## Drosophila melanogaster Treh Trehalase

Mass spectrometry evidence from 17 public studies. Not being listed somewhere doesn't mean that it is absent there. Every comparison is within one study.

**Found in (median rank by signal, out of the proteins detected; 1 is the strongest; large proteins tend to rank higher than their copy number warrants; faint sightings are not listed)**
- head: rank 570 of 4600 (4 studies, 240 to 1100)
- whole body: rank 480 of 3100 (3 studies, 330 to 820)
- midgut: rank 470 of 1400 (3 studies, 240 to 1200)
- female reproductive tract: rank 560 of 1700 (1 study)
- testis: rank 1200 of 5700 (1 study)
- prepupa: rank 1500 of 6900 (1 study)
- larva: rank 1400 of 5100 (2 studies, 1300 to 1600)
- flight muscle: rank 1200 of 2200 (1 study)
- S2R+ cells: rank 2100 of 4200 (1 study)

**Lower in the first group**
- dissected guts of adult male Drosophila melanogaster; P. entomophila infection (6 h) vs uninfected: 1.9x (n=5)
- dissected guts of adult male Drosophila melanogaster; P. entomophila infection (16 h) vs uninfected: 2.9x (n=5)
- dissected guts of adult female Drosophila melanogaster; P. entomophila infection (16 h) vs uninfected: 5x (n=5)
- indirect flight muscles of adult Drosophila melanogaster; salm knockdown vs wild type: 6.7x (n=2)

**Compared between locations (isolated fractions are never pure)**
- Drosophila melanogaster; jump muscle vs flight muscle: 8.6x lower (n=2)